Human HepaRG liver cells treated with 10 µM tebufenpyrad versus solvent for 24 h

Differentiated HepaRG cells, a human hepatocyte-like cell line, were exposed for 24 hours to 10 µM tebufenpyrad or to 1% DMSO solvent. Tebufenpyrad is a pesticide that inhibits complex I of the mitochondrial respiratory chain.

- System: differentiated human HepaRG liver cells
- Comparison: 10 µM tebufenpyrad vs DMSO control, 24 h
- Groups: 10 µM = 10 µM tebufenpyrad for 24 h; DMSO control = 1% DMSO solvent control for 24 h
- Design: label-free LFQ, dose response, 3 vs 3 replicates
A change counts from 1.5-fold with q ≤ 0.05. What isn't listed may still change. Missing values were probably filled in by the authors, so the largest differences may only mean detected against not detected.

Of 2366 proteins tested, 13 were higher and 33 lower in “10 µM” than in “DMSO control”.

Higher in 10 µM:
symbol	protein id	protein	fold change	consistent replicates
SQSTM1	Q13501	Sequestosome-1	2.8-fold	3/3
ASNS	P08243	Asparagine synthetase [glutamine-hydrolyzing]	2.4-fold	3/3
CHCHD2/CHCHD2P9	Q9Y6H1	Coiled-coil-helix-coiled-coil-helix domain-containing protein 2	2-fold	3/3
RBMX/RBMXL2	P38159	RNA-binding motif protein, X chromosome	1.9-fold	3/3
HNRNPC/HNRNPCL1/HNRNPCL3/…	P07910	Heterogeneous nuclear ribonucleoproteins C1/C2	1.9-fold	3/3
PLIN2	Q99541	Perilipin-2	1.8-fold	3/3
COX6C	P09669	Cytochrome c oxidase subunit 6C	1.7-fold	3/3
HNRNPR	O43390	Heterogeneous nuclear ribonucleoprotein R	1.7-fold	3/3
SLC3A2	P08195	Amino acid transporter heavy chain SLC3A2	1.7-fold	3/3
GYG1	P46976	Glycogenin-1	1.7-fold	3/3
MME	P08473	Neprilysin	1.6-fold	3/3
HNRNPA2B1	P22626	Heterogeneous nuclear ribonucleoproteins A2/B1	1.6-fold	3/3
NDUFB9	Q9Y6M9	NADH dehydrogenase [ubiquinone] 1 beta subcomplex subunit 9	1.5-fold	3/3

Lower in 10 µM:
symbol	accession	description	fold change	consistent replicates
CIRBP	Q14011	Cold-inducible RNA-binding protein	9.8-fold	3/3
RPL22L1	Q6P5R6	Ribosomal protein eL22-like	6.9-fold	3/3
C3	P01024	Complement C3	4.3-fold	3/3
UBA3	Q8TBC4	NEDD8-activating enzyme E1 catalytic subunit	3.2-fold	3/3
SDF4	Q9BRK5	45 kDa calcium-binding protein	2.6-fold	3/3
MTIF2	P46199	Translation initiation factor IF-2, mitochondrial	2.5-fold	3/3
MRPL22	Q9NWU5	Large ribosomal subunit protein uL22m	2.4-fold	3/3
ORM1	P02763	Alpha-1-acid glycoprotein 1	2.3-fold	3/3
STAT3	P40763	Signal transducer and activator of transcription 3	2.3-fold	3/3
CSDE1	O75534	Cold shock domain-containing protein E1	2.3-fold	3/3
SAA1	P0DJI8	Serum amyloid A-1 protein	2.3-fold	3/3
CHDH	Q8NE62	Choline dehydrogenase, mitochondrial	2.2-fold	3/3
LRP1	Q07954	Prolow-density lipoprotein receptor-related protein 1	2.1-fold	3/3
ANXA8L1	Q5VT79	Annexin A8-like protein 1	2-fold	3/3
STEAP3	Q658P3	Metalloreductase STEAP3	2-fold	3/3
PCNA	P12004	Proliferating cell nuclear antigen	2-fold	3/3
ACTL8	Q9H568	Actin-like protein 8	1.9-fold	3/3
ATXN10	Q9UBB4	Ataxin-10	1.9-fold	3/3
TJP2	Q9UDY2	Tight junction protein 2	1.8-fold	3/3
STAT1	P42224	Signal transducer and activator of transcription 1-alpha/beta	1.8-fold	3/3
TRIM25	Q14258	E3 ubiquitin/ISG15 ligase TRIM25	1.7-fold	3/3
SLC27A3	Q5K4L6	Long-chain fatty acid transport protein 3	1.7-fold	3/3
PEG10	Q86TG7	Retrotransposon-derived protein PEG10	1.7-fold	3/3
CYP2C8	P10632	Cytochrome P450 2C8	1.7-fold	3/3
HDLBP	Q00341	Vigilin	1.6-fold	3/3
CAPRIN1	Q14444	Caprin-1	1.6-fold	3/3
PSAP	P07602	Prosaposin	1.6-fold	3/3
EDF1	O60869	Endothelial differentiation-related factor 1	1.6-fold	3/3
C4A/C4B	P0C0L4	Complement C4-A	1.6-fold	3/3
NAP1L1	P55209	Nucleosome assembly protein 1-like 1	1.6-fold	3/3
PPT1	P50897	Palmitoyl-protein thioesterase 1	1.5-fold	3/3
INF2	Q27J81	Inverted formin-2	1.5-fold	3/3
HSPB1	P04792	Heat shock protein beta-1	1.5-fold	3/3

The increases include ASNS and the amino acid transporter subunit SLC3A2, both targets of the amino acid stress response, along with SQSTM1 (p62), PLIN2 and several hnRNP proteins. Cold-inducible RNA-binding protein (CIRBP) and RPL22L1 show the largest decreases. Complement C3 and C4, serum amyloid A-1, alpha-1-acid glycoprotein 1, STAT1 and STAT3 are also lower, pointing to reduced acute-phase and inflammatory signalling.